## [histone H3]-trimethyl-L-lysine(4) demethylase (KDM5A), Sus scrofa

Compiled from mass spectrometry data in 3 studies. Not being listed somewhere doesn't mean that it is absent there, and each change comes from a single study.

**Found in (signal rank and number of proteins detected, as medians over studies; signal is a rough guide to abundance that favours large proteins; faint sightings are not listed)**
  granulosa cells [#1700 of 3100 (1 study)]
  endometrium [#2800 of 5100 (1 study)]
  anterior pituitary cells [#4400 of 6400 (1 study)]